Lactate, glutamate and TCA cycle acids in mouse gastrocnemius muscle

Gastrocnemius muscle was taken from floxed control mice, carrying loxP-flanked insulin receptor and/or IGF-1 receptor alleles but no Cre, that had received a saline vehicle injection. A targeted GC-MS panel measured concentrations of lactate, glutamate and tricarboxylic acid (TCA) cycle intermediates in the tissue. These mice serve as the reference for muscle-specific receptor knockouts and diet-induced obese mice in the same study.

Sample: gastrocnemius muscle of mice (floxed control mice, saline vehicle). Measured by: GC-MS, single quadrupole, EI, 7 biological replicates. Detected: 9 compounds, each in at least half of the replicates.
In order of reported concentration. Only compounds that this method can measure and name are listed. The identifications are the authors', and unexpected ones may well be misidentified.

• Lactic acid
• Glutamic acid
• Fumaric acid
• Malic acid
• Succinic acid
• Citric acid
• Isocitric acid
• 2-Oxoglutaric acid
• cis-Aconitic acid

Lactate far exceeds every other measured acid, as expected for the largely glycolytic, fast-twitch gastrocnemius. Glutamate ranks next, while 2-oxoglutarate and cis-aconitate are the lowest of the TCA intermediates. The panel covers only a small targeted set of acids.